ATP binding cassette subfamily F member 1 (ABCF1), Canis lupus

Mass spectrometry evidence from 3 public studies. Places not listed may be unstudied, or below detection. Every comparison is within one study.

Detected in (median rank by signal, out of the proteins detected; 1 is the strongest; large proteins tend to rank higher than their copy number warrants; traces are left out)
* MDCK cells (Canis lupus familiaris with Influenza A virus)	rank 730 of 1300 (1 study)
* SI-6 cells (Canis lupus familiaris with Influenza A virus)	rank 750 of 1300 (1 study)
* endothelial colony-forming cells	rank 2000 of 7200 (1 study)
* mammary tumor	rank 1200 of 2000 (1 study)